**nduf-11 – Complex I-B14.7, Caenorhabditis elegans [Q17512]**

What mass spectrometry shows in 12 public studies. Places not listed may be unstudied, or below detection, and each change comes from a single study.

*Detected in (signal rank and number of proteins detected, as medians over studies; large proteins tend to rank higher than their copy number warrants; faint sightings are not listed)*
• whole organism  no. 520 of 3500 (5 studies, 330 to 690)
• intestine  no. 430 of 2100 (1 study)
• L4 larva  no. 390 of 1700 (1 study)
• whole animal  no. 700 of 5000 (3 studies, 440 to 1100)
• gonad  no. 570 of 2500 (1 study)
• adult worm  no. 820 of 2100 (1 study)

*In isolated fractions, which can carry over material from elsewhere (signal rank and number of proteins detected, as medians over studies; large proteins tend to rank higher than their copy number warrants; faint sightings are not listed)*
• whole animal, polysomes  no. 180 of 2900 (1 study)
• whole animal, insoluble fraction  no. 410 of 3900 (1 study)

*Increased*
• rpn-6 RNAi vs empty vector RNAi, in whole day 5 adult Caenorhabditis elegans worms: 1.6× (n=3)

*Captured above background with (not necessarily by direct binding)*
• anti-Lys48-linked polyubiquitin IP vs anti-FLAG control IP, in immunoprecipitates from wild-type Caenorhabditis elegans at day 5 of adulthood: quantified only in K48 polyUb IP (n=3)

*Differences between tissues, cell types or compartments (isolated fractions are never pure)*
• gonad vs intestine, single-worm tissue, in Caenorhabditis elegans: 1.7× lower (n=6)
• gonad vs intestine, tissue pooled from five worms, in Caenorhabditis elegans: 2.8× lower (n=4)